## Canis lupus Eukaryotic translation elongation factor 1 delta (EEF1D) [A0A5F4D559]

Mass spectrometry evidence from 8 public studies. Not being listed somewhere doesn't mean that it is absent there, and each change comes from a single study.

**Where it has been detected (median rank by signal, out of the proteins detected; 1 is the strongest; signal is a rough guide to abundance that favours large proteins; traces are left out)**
* endothelial colony-forming cells [rank 270 of 7200 (1 study)]
* mammary tumor [rank 220 of 2000 (1 study)]
* SI-6 cells (Canis lupus familiaris with Influenza A virus) [rank 430 of 1300 (1 study)]
* MDCK cells (Canis lupus familiaris with Influenza A virus) [rank 470 of 1300 (1 study)]

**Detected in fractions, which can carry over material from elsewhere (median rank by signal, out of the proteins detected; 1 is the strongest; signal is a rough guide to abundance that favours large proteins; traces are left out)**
* adipose-derived mesenchymal stem cells, culture medium [rank 160 of 580 (2 studies, 120 to 210)]
* duodenum, mucus [rank 400 of 3300 (1 study)]
* jejunum, mucus [rank 430 of 3500 (1 study)]
* distal colon, mucus [rank 440 of 3600 (1 study)]
* proximal colon, mucus [rank 500 of 3200 (1 study)]
* dog uterine stromal cells, extracellular vesicles [rank 440 of 2200 (1 study)]
* ileum, mucus [rank 670 of 3100 (1 study)]
* cecum, mucus [rank 750 of 2700 (1 study)]

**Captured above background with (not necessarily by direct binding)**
* Pals1-APEX2-EGFP with H2O2 (0 min) vs no-peroxide control, in streptavidin pull-downs of APEX2 proximity-labelled proteins from MDCK-II cells: 6.8-fold (n=3)